## MRPS2 – Small ribosomal subunit protein uS2m, Bos taurus

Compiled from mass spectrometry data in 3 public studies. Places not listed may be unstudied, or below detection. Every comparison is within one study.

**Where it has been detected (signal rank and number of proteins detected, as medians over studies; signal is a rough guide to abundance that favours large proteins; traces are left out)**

  granulosa cells	no. 2200 of 4100 (1 study)
  MDBK cells (Bos taurus with Caprine alphaherpesvirus 1)	no. 2100 of 3100 (1 study)
  MDBK cells	no. 2100 of 3100 (1 study)
  kidney	no. 2800 of 5200 (1 study)